## Proteins captured by biotinylated helminth TGM1 from J774A.1 mouse macrophages

TGM1, secreted by the nematode Heligmosomoides polygyrus, mimics the cytokine TGF-β by binding TβRI and TβRII through domains 1–3, and it binds CD44 through domains 4–5. Biotin-tagged TGM1 was added to the mouse macrophage cell line J774A.1, and bound proteins were captured on streptavidin-type beads. These were compared with control pull-downs without the bait.

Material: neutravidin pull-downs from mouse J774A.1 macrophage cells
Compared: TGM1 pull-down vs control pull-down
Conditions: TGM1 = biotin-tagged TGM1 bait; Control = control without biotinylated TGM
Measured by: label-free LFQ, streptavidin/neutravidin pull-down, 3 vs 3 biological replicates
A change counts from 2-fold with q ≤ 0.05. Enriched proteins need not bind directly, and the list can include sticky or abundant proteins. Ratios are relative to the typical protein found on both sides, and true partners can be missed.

Of 214 proteins compared, 2 were enriched.

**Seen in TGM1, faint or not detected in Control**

| gene name | protein | replicates detected |
| --- | --- | --- |
| Tgfbr2 | TGF-beta receptor type-2 | 3/3 |
| Tgfbr1 | TGF-beta receptor type-1 | 3/3 |

Both TGF-β receptor type I and type II were captured. This is consistent with TGM1 binding both signalling receptors, as the host cytokine does.